**Hematopoietic prostaglandin D synthase (Hpgds), Rattus norvegicus [O35543]**

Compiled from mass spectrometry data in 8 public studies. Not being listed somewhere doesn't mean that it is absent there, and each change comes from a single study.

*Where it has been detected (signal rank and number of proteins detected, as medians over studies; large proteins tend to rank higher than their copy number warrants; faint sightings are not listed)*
spleen [no. 310 of 2600 (1 study)]
liver [no. 1700 of 3500 (5 studies, 1300 to 3000)]
thymus [no. 2100 of 3800 (1 study)]

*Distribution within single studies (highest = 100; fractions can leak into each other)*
spleen 100

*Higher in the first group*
NHE6 knockout vs wild type, in hippocampus of young (1.5-month-old) male rats: 1.6x (n=7)
NHE6 knockout vs wild type, in hippocampus of 8.5-month-old male rats: 2x (n=7)

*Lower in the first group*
ZSF1 obese HFpEF vs WKY control, in liver of rats: 1.8x (n=5)